Mouse embryonic stem cells after 3 hours of mTOR inhibition versus untreated

Mouse E14 embryonic stem cells were exposed to a chemical mTOR inhibitor for 3 hours and compared with untreated cells. Sustained mTOR inhibition pauses these cells in a diapause-like dormancy; this comparison captures an early protein-level response.

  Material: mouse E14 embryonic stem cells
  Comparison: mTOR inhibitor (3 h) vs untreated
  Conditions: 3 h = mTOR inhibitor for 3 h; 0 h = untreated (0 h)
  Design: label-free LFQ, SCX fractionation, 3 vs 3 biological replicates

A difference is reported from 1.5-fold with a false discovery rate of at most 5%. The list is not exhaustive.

Of 4909 proteins tested, none was higher and 1 lower in “3 h” than in “0 h”.

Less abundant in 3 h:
symbol,accession,protein_name,fold_change,consistent_replicates
Odc1,P00860,Ornithine decarboxylase,9.8×,2/2

Ornithine decarboxylase, the rate-limiting enzyme of polyamine synthesis, falls nearly tenfold. It has one of the shortest half-lives of any cellular protein, so a stop in its synthesis shows up within hours.